Title: Gallus gallus C5H14orf4, IRF-2BP1_2 domain-containing protein [A0A1D5NX91]

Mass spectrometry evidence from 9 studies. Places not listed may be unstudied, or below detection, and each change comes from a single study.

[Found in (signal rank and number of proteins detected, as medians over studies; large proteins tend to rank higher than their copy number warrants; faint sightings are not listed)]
* chondrogenic micromass culture	rank 710 of 5900 (1 study)
* bursa of Fabricius (Gallus gallus with Reticuloendotheliosis virus)	rank 730 of 5600 (1 study)
* brain	rank 1300 of 6300 (1 study)
* midbrain	rank 2000 of 5800 (1 study)
* liver	rank 3000 of 5300 (1 study)
* DT40 cells	rank 3200 of 6100 (1 study)

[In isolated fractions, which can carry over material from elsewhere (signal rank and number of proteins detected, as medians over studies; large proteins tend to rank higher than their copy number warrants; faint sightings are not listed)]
* DT40 cells, chromatin	rank 1400 of 5700 (1 study)

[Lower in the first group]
* day 15 vs day 1 of chondrogenic culture — chondrogenic micromass cultures from chicken embryonic limb bud chondroprogenitor cells — 9.9x (n=3)
* day 6 vs day 1 of chondrogenic culture — chondrogenic micromass cultures from chicken embryonic limb bud chondroprogenitor cells — 2.8x (n=3)

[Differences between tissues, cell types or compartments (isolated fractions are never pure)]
* migrasomes (collagen) vs cell body — Gallus gallus embryo cells — 1.9x lower (n=3)
* migrasomes (trypsin) vs cell body — Gallus gallus embryo cells — 1.8x lower (n=2)

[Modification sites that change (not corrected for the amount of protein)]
* S585 phosphorylation (A0A1D5NX91): 4 h incubation at 37.8 °C vs diapause — chicken embryos (blastoderm) — 1.4x higher (n=3)